Mus musculus Sdr16c6, Short-chain dehydrogenase/reductase family 16C member 6

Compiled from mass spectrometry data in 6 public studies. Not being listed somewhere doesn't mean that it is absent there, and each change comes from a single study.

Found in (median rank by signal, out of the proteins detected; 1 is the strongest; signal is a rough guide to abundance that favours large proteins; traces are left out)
paw skin; rank 1000 of 6900 (2 studies, 890 to 1100)
ear dermis; rank 550 of 2000 (1 study)
back skin dermis; rank 790 of 1900 (1 study)
skin; rank 1900 of 5400 (2 studies, 1500 to 2300)

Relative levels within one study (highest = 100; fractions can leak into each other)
paw skin 100

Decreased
old vs young — back skin of mice — 2.1× (n=4)
imiquimod with vehicle gel vs vehicle gel only — back skin of adult mice — 3.4× (n=6)